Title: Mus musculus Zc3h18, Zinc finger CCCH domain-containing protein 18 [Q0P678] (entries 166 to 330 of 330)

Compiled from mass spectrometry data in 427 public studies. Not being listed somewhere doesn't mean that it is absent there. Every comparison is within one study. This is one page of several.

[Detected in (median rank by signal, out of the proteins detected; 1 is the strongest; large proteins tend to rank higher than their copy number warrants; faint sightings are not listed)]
primary neurons: #3800 of 9200 (1 study)
visceral adipose tissue: #3200 of 6300 (2 studies, 2600 to 3800)
heart left ventricle: #2900 of 5100 (1 study)
epididymal white adipose tissue: #2800 of 4800 (1 study)
subcutaneous adipose tissue: #3800 of 8700 (1 study)
neural retina: #3200 of 6200 (2 studies, 1600 to 4900)
alveolar type 2 cells: #2500 of 3700 (1 study)
kidney glomerulus: #3900 of 8800 (1 study)
heart: #2900 of 4900 (3 studies, 2500 to 4900)
bone marrow: #3600 of 7600 (2 studies, 3300 to 3900)
pancreatic cancer organoids: #3000 of 5100 (1 study)
cerebellum: #3400 of 6500 (4 studies, 2100 to 4100)
gonadal adipose tissue: #3400 of 6400 (1 study)
cortical cultures (Mus musculus with Human alphaherpesvirus 1): #2700 of 4100 (1 study)
glomerulus: #3000 of 5100 (4 studies, 1400 to 4300)
thalamus: #4000 of 8800 (1 study)
paw skin: #3500 of 6900 (2 studies, 3200 to 3900)
intestinal epithelial cells: #3600 of 7300 (1 study)
Hepa 1-6 cells: #3300 of 6100 (2 studies, 2400 to 4300)
lung: #3300 of 6000 (10 studies, middle half 2400 to 3700)
MII oocytes: #3100 of 5200 (2 studies, 2800 to 3400)
kidney tubules: #3400 of 6100 (2 studies, 3000 to 3800)
nucleus pulposus: #2800 of 4300 (1 study)
soleus muscle: #3000 of 4800 (1 study)
bone marrow inflammatory monocytes: #3600 of 6700 (1 study)
cultured microglia: #3700 of 7000 (1 study)
brown adipose tissue: #3600 of 6600 (2 studies, 3400 to 3700)
immortalized macrophages: #3100 of 4900 (1 study)
peritoneal macrophages: #3700 of 6800 (1 study)
colon: #4000 of 8200 (4 studies, 650 to 6500)
calvarial osteoblasts: #3200 of 4800 (1 study)
bEnd.3 cells: #3400 of 5600 (1 study)
colon (Mus musculus with Citrobacter rodentium): #3200 of 4700 (1 study)
N9 microglia: #3700 of 6300 (1 study)
astrocytes: #3900 of 6800 (2 studies)
pancreas: #4000 of 7400 (2 studies, 3800 to 4300)
splenic red pulp macrophages: #3800 of 6400 (1 study)
iKras PDAC cells: #3500 of 5100 (1 study)
gonadal white adipocytes: #4300 of 7600 (1 study)
MIN6 cells: #4500 of 8300 (1 study)
pancreatic epithelial cells: #3700 of 5400 (1 study)
stomach: #4400 of 7700 (3 studies, 3900 to 4600)
subcutaneous white adipose tissue: #4400 of 7100 (2 studies, 3400 to 5400)
pancreatic islets: #4500 of 7200 (4 studies, 3900 to 5400)
cortical astrocytes: #4300 of 6500 (1 study)
thoracic aorta: #4900 of 7900 (1 study)
dorsal root ganglion: #5400 of 8800 (2 studies)

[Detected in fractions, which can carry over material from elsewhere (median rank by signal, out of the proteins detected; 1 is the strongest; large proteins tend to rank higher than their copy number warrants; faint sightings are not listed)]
brain, RNA-bound proteins (XRNAX): #80 of 670 (1 study)
liver, nucleus: #220 of 2800 (1 study)
forebrain excitatory neurons, nucleus: #260 of 2100 (1 study)
liver, pericentric heterochromatin: #270 of 2100 (1 study)
embryonic stem cells, chromatin: #370 of 3400 (6 studies, 330 to 800)
early differentiated embryonic stem cells, chromatin: #460 of 4200 (1 study)
pluripotent stem cells, chromatin: #550 of 5600 (1 study)
C2C12 cells, nucleus: #590 of 5800 (1 study)
brain, nucleus: #450 of 3100 (1 study)
epiblast stem cells, chromatin: #520 of 4000 (1 study)
pachytene/diplotene/diakinesis spermatocytes, chromatin: #380 of 2000 (1 study)
embryonic stem cells, mitotic chromosomes: #540 of 3100 (1 study)
embryonic stem cells, nucleus: #720 of 4200 (3 studies, 340 to 1200)
embryonic stem cells, nuclear extract: #640 of 3200 (2 studies, 500 to 780)
stem cells, chromatin: #900 of 4600 (1 study)
pancreas, soluble fraction: #1000 of 4000 (1 study)
brain microvessels, microvascular fragments: #2700 of 9100 (1 study)

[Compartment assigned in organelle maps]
nucleus, non-chromatin: E14TG2a cells

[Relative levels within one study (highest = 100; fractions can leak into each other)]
liver 100, kidney 65, brain 41
thymus 100, spleen 89
blastocyst 100, late 1-cell embryo 71, morula 60, MII oocytes 57, down to late 2-cell embryo 43
liver nucleus 100, liver pericentric heterochromatin 99, brain nucleus 35, brain pericentric heterochromatin 7
microglia 100, BV-2 cells 28, cultured microglia 14
small intestine 100, liver 100, kidney 90, large intestine 65, down to heart 35
fractions of neural stem cells: nucleus 100, cytosol 45, whole 41

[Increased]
trametinib plus nintedanib (3 days) vs untreated [secreted proteins in concentrated culture supernatant of mouse 9091 pancreatic cancer cells]: 2.7× (n=3)
trametinib plus nintedanib (7 days) vs untreated [secreted proteins in concentrated culture supernatant of mouse 9091 pancreatic cancer cells]: 3× (n=3)
LPS + IL-4 stimulation vs naive [primary B cells from mouse lymph nodes, activated in culture]: 1.7× (n=3)
blastocyst vs full-grown oocyte [blastocysts from C57BL/6J female x PWK/PhJ male mice, cultured in vitro from 8-cell embryos vs full-grown oocytes of C57BL/6J female mice]: quantified only in Blastocyst (n=2)
Acly shRNA knockdown vs control [mouse C3H10T1/2 cells]: 1.6× (n=3)
DSS colitis day 80 vs healthy [decellularized extracellular matrix of colon from mice]: 1.5× (n=5)
LPS (6 h) vs untreated [immortalized mouse macrophages (wild type)]: 1.9× (n=3)
LPS (24 h) vs untreated, in MARCKS knockout cells [immortalized mouse macrophages with CRISPR MARCKS knockout]: 1.6× (n=3)
osmotic stress (sucrose 450 mosm/L, 24 h) vs control medium, both mock transfected [mouse embryonic fibroblast (MEF) cells]: 1.6× (n=5)

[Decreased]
4 weeks vs 1 week of age [kidney of C57BL/6J mice]: 1.5× (n=10)
late 2-cell embryo vs late 1-cell embryo [mouse oocytes and preimplantation embryos]: 1.7× (n=3)
postnatal day 15 vs day 10 [oocytes isolated from mouse ovaries]: 1.9× (n=6)
beta-cell Vps41 knockout vs floxed control [pancreatic islets of female mice]: 1.6× (n=3)
24 h 2D culture of primary hepatocytes vs whole liver [primary hepatocytes isolated from liver of adult male C57BL/6NTac mice and 2D-cultured vs liver of adult male C57BL/6NTac mice]: 2.8× (n=8)
IL-4 (48 h) vs untreated [mouse RAW264.7 macrophage cell line]: 2.4× (n=3, technical repeats)

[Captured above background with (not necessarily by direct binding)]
UV cross-linked vs non-cross-linked, R6/2 model [RNA-bound peptides from brain cells of 12-week-old wild-type and R6/2 Huntington's disease model mice]: quantified only in HD UV (n=5)
MECP2 BioID pull-down vs luciferase BioID control [BioID streptavidin pull-downs from cultured mouse cortical neurons]: 2.1× (n=3)
emGFP-RBM15 pull-down (doxycycline-induced) vs uninduced control pull-down [anti-GFP pull-downs from nuclear extracts of mouse embryonic stem cells carrying inducible emGFP-RBM15]: 20× (n=2)
FLAG-Eif4a2 PTC pull-down vs empty FLAG vector [anti-FLAG pull-downs from Eif4a2-knockout mouse embryonic stem cells]: 2.4× (n=3)
SPIC-GFP pull-down vs wild-type control pull-down, 2i inhibitors and LIF for 3 days [anti-GFP pull-downs from nuclear extracts of mouse E14 embryonic stem cells]: 6.8× (n=3)
mTurbo-RBM7 (10 min biotin) vs untagged cells (10 min biotin) [streptavidin pull-downs from mouse embryonic stem cells]: quantified only in RBM7 10 min (n=3)
BRD2 (anti-mAID) pull-down vs IgG control [anti-mAID pull-downs from nuclear extracts of mouse embryonic stem cells with endogenous BRD2-mAID-V5]: 6.6× (n=3)
KLF5 antibody pull-down vs IgG control [anti-KLF5 and control IgG immunoprecipitations from mouse E14 embryonic stem cells]: quantified only in ESC KLF5 (n=3)
TRF2 ChIP vs IgG ChIP [ChIP pull-downs of crosslinked chromatin from mouse liver]: quantified only in TRF2 ChIP (n=4)
MCM2-TurboID pull-down vs control [streptavidin pull-downs of biotinylated proteins from S-phase synchronized mouse NIH3T3 cells]: 43× (n=2)
POLE3-TurboID pull-down vs control [streptavidin pull-downs of biotinylated proteins from S-phase synchronized mouse NIH3T3 cells]: 50× (n=2)
POLE4-TurboID pull-down vs control [streptavidin pull-downs of biotinylated proteins from S-phase synchronized mouse NIH3T3 cells]: 17× (n=2)
FLAG-Trnp1 pull-down vs untagged Trnp1 control [anti-FLAG pull-downs from nuclear extracts of mouse P19 cells expressing Trnp1]: 9.6× (n=3)
5' cap ssRNA vs 5' hydroxyl ssRNA [nucleic acid affinity pull-downs from lysates of mouse RAW 264.7 macrophages]: quantified only in ssRNA-CAP (n=4)
5' cap0 ssRNA vs 5' hydroxyl ssRNA [nucleic acid affinity pull-downs from lysates of mouse RAW 264.7 macrophages]: quantified only in ssRNA-CAP0 (n=4)

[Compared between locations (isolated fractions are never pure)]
brain capillary fraction vs whole brain lysate [Mus musculus]: 3.3× higher (n=4)
dentate gyrus granule cells vs CA pyramidal cells [Mus musculus]: 2.8× higher (n=2)
distal vs proximal colon epithelium [Mus musculus]: 1.6× lower (n=4)
RFP-positive vs reporter-negative cells [FACS-sorted cells from mouse embryonic stem cell-derived gastruloids]: 1.5× lower (n=3)
kidney vs brain [Mus musculus]: 1.6× higher (n=2)
kidney vs liver, ZT4 [Mus musculus nuclear extract]: 2.3× lower (n=3)
kidney vs liver, ZT10 [Mus musculus nuclear extract]: 2× lower (n=3)
liver vs brain [Mus musculus]: 2.5× higher (n=2)
lung vs liver, ZT7 [Mus musculus nuclear extract]: 2.7× lower (n=3)
nucleus vs whole cell input [mouse neural stem cells]: 2.5× higher (n=4)
nucleus vs cytosol [mouse neural stem cells]: 2.1× higher (n=4)
podocytes vs endothelial cells [Mus musculus]: 2.1× lower (n=5)
outer nuclear layer vs photoreceptor segments, in control mice [Mus musculus]: 5.3× higher (n=6)
TIS vs parental cell lysate [Mus musculus T-cell blasts]: quantified only in CD4 T cells (n=3)

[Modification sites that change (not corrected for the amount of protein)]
S114 phosphorylation (Q0P678): JAK2 V617F vs wild-type JAK2, both untreated [mouse Ba/F3 pro-B cells expressing JAK2]: 1.9× lower (n=4)
S169 phosphorylation (Q0P678): chronic insulin vs untreated, both insulin-stimulated [mouse 3T3-L1 adipocytes differentiated in culture]: 1.6× higher (n=4)
S169 phosphorylation (Q0P678): antimycin A vs untreated, both insulin-stimulated [mouse 3T3-L1 adipocytes differentiated in culture]: 1.5× higher (n=4)
S169 phosphorylation (Q0P678): TrkC D240A;D242A knock-in vs wild type [cortex of 4-6 week-old mice]: 1.3× lower (n=4)
S23 phosphorylation (Q0P678): etoposide (0.5 µM, 4 h) vs untreated [mouse embryonic stem cells grown in SILAC medium]: 1.5× lower (n=2)
S33 phosphorylation (Q0P678): 450 mOsm/l medium vs 350 mOsm/l control, both at 37 °C [quiescent primary lung fibroblasts from mice, grown to confluence in culture]: 1.8× lower (n=2)
S33 phosphorylation (Q0P678): 32 °C vs 37 °C, both in 350 mOsm/l medium [quiescent primary lung fibroblasts from mice, grown to confluence in culture]: 1.5× higher (n=2)
S33 phosphorylation (Q0P678): BVD-523 vs no inhibitor, Erk1 R84S, day 3 [mouse NIH3T3 cell clones stably expressing human Erk1]: 3.2× higher (n=3)
S45 phosphorylation (Q0P678): etoposide (0.5 µM, 4 h) vs untreated [mouse embryonic stem cells grown in SILAC medium]: 2× lower (n=2)
S483 phosphorylation (Q0P678): chronic insulin vs untreated, both insulin-stimulated [mouse 3T3-L1 adipocytes differentiated in culture]: 1.6× higher (n=4)
S483 phosphorylation (Q0P678): EPO vs untreated, wild-type JAK2 [mouse Ba/F3 pro-B cells expressing JAK2]: 1.7× higher (n=4)
S483 phosphorylation (Q0P678): Ybx1 shRNA knockdown vs non-targeting shRNA [mouse Ba/F3 pro-B cells expressing JAK2 V617F]: 2.5× higher (n=4)
S528 phosphorylation (Q0P678): dexamethasone vs untreated, both insulin-stimulated [mouse 3T3-L1 adipocytes differentiated in culture]: 1.7× higher (n=4)
S528 phosphorylation (Q0P678): dexamethasone vs untreated, both unstimulated [mouse 3T3-L1 adipocytes differentiated in culture]: 2× higher (n=4)
S528 phosphorylation (Q0P678): 32 °C vs 37 °C, both in 350 mOsm/l medium [quiescent primary lung fibroblasts from mice, grown to confluence in culture]: 1.4× lower (n=2)
S530 phosphorylation (Q0P678): chronic insulin vs untreated, both insulin-stimulated [mouse 3T3-L1 adipocytes differentiated in culture]: 1.8× higher (n=4)
S530 phosphorylation (Q0P678): antimycin A vs untreated, both insulin-stimulated [mouse 3T3-L1 adipocytes differentiated in culture]: 1.6× higher (n=4)
S58 phosphorylation (Q0P678): 450 mOsm/l medium vs 350 mOsm/l control, both at 37 °C [quiescent primary lung fibroblasts from mice, grown to confluence in culture]: 1.4× lower (n=2)
S599 and/or S601 phosphorylation (Q0P678): EPO vs untreated, wild-type JAK2 [mouse Ba/F3 pro-B cells expressing JAK2]: 3.1× higher (n=4)
S600 phosphorylation (Q0P678): EPO vs untreated, wild-type JAK2 [mouse Ba/F3 pro-B cells expressing JAK2]: 5× higher (n=4)
S600 phosphorylation (Q0P678): ruxolitinib and EPO vs EPO alone, wild-type JAK2 [mouse Ba/F3 pro-B cells expressing JAK2]: 3.3× lower (n=4)
S605 phosphorylation (Q0P678): EPO vs untreated, wild-type JAK2 [mouse Ba/F3 pro-B cells expressing JAK2]: 4.8× higher (n=4)
S605 phosphorylation (Q0P678): ruxolitinib and EPO vs EPO alone, wild-type JAK2 [mouse Ba/F3 pro-B cells expressing JAK2]: 2.1× lower (n=4)
S64 phosphorylation (Q0P678): chronic insulin vs untreated, both insulin-stimulated [mouse 3T3-L1 adipocytes differentiated in culture]: 1.7× higher (n=4)
S64 phosphorylation (Q0P678): pilocarpine-induced status epilepticus vs mock treatment, both 24 h after, diazepam given to both [hippocampus of adult male C57BL/6N mice]: 1.4× higher (n=4)
S64 phosphorylation (Q0P678): 32 °C vs 37 °C, both in 350 mOsm/l medium [quiescent primary lung fibroblasts from mice, grown to confluence in culture]: 1.4× higher (n=2)
S71 phosphorylation (Q0P678): chronic insulin vs untreated, both insulin-stimulated [mouse 3T3-L1 adipocytes differentiated in culture]: 1.7× higher (n=4)
S71 phosphorylation (Q0P678): JAK2 V617F vs wild-type JAK2, both untreated [mouse Ba/F3 pro-B cells expressing JAK2]: 2.2× lower (n=4)
S71 phosphorylation (Q0P678): EPO vs untreated, wild-type JAK2 [mouse Ba/F3 pro-B cells expressing JAK2]: 2.3× lower (n=4)
S71 phosphorylation (Q0P678): MEK inhibitor vs DMSO [mouse Ba/F3 pro-B cells expressing JAK2 V617F]: 1.9× higher (n=4)
S75 phosphorylation (Q0P678): chronic insulin vs untreated, both insulin-stimulated [mouse 3T3-L1 adipocytes differentiated in culture]: 1.6× higher (n=4)
S75 phosphorylation (Q0P678): TNF vs untreated, both insulin-stimulated [mouse 3T3-L1 adipocytes differentiated in culture]: 1.7× higher (n=4)
S75 phosphorylation (Q0P678): antimycin A vs untreated, both insulin-stimulated [mouse 3T3-L1 adipocytes differentiated in culture]: 1.6× higher (n=4)
S75 phosphorylation (Q0P678): 72 h of epiblast-like cell induction vs untreated [mouse embryonic stem cells (E14TG2a) differentiated towards epiblast-like cells]: 2.7× higher (n=4)
S771 phosphorylation (Q0P678): JAK2 V617F vs wild-type JAK2, both untreated [mouse Ba/F3 pro-B cells expressing JAK2]: 1.7× lower (n=4)
S771 phosphorylation (Q0P678): ruxolitinib and EPO vs EPO alone, wild-type JAK2 [mouse Ba/F3 pro-B cells expressing JAK2]: 1.6× lower (n=4)
S80 phosphorylation (Q0P678): 72 h of epiblast-like cell induction vs untreated [mouse embryonic stem cells (E14TG2a) differentiated towards epiblast-like cells]: 5× higher (n=4)
S838 phosphorylation (Q0P678): dexamethasone vs untreated, both insulin-stimulated [mouse 3T3-L1 adipocytes differentiated in culture]: 20× lower (n=4)
S847 phosphorylation (Q0P678): chronic insulin vs untreated, both insulin-stimulated [mouse 3T3-L1 adipocytes differentiated in culture]: 1.6× higher (n=4)
S847 phosphorylation (Q0P678): JAK2 V617F vs wild-type JAK2, both untreated [mouse Ba/F3 pro-B cells expressing JAK2]: 2.2× lower (n=4)
S847 phosphorylation (Q0P678): 450 mOsm/l medium vs 350 mOsm/l control, both at 37 °C [quiescent primary lung fibroblasts from mice, grown to confluence in culture]: 1.4× higher (n=2)
S847 phosphorylation (Q0P678): 32 °C vs 37 °C, both in 350 mOsm/l medium [quiescent primary lung fibroblasts from mice, grown to confluence in culture]: 1.9× lower (n=2)
S852 phosphorylation (Q0P678): JAK2 V617F vs wild-type JAK2, both untreated [mouse Ba/F3 pro-B cells expressing JAK2]: 2.5× lower (n=4)
S852 phosphorylation (Q0P678): EPO vs untreated, wild-type JAK2 [mouse Ba/F3 pro-B cells expressing JAK2]: 1.9× lower (n=4)
S863 phosphorylation (Q0P678): dexamethasone vs untreated, both insulin-stimulated [mouse 3T3-L1 adipocytes differentiated in culture]: 2.7× lower (n=4)
S888 phosphorylation (Q0P678): chronic insulin vs untreated, both insulin-stimulated [mouse 3T3-L1 adipocytes differentiated in culture]: 1.7× higher (n=4)
S888 phosphorylation (Q0P678): JAK2 V617F vs wild-type JAK2, both untreated [mouse Ba/F3 pro-B cells expressing JAK2]: 3.5× lower (n=4)
S92 phosphorylation (Q0P678): chronic insulin vs untreated, both insulin-stimulated [mouse 3T3-L1 adipocytes differentiated in culture]: 1.8× higher (n=4)
T62 phosphorylation (Q0P678): TNF vs untreated, both insulin-stimulated [mouse 3T3-L1 adipocytes differentiated in culture]: 1.6× higher (n=4)